Protein RER1 (rer1), Danio rerio [Q6PE45]

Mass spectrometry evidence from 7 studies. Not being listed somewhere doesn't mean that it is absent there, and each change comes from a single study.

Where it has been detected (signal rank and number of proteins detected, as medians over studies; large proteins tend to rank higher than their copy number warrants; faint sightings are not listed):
• PAC2 cells — #1300 of 6400 (1 study)
• gastrointestinal tract — #840 of 1700 (1 study)
• embryo — #2100 of 7700 (1 study)
• larva — #2100 of 6000 (1 study)
• liver — #2200 of 5200 (1 study)
• sperm — #2400 of 4700 (1 study)
• larval trunk — #2900 of 5700 (1 study)